Fjoh_2747 (Hypothetical lipoprotein, peptidase family M48, Ste24p) in Flavobacterium johnsoniae

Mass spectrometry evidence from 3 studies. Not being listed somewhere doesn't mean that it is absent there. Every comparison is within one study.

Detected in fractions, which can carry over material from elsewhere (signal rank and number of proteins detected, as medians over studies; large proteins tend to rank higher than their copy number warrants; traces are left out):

- cultured cells, membranes	rank 210 of 1600 (1 study)
- cultured cells, outer membrane	rank 500 of 1800 (1 study)
- cultured cells, soluble fraction	rank 680 of 2400 (1 study)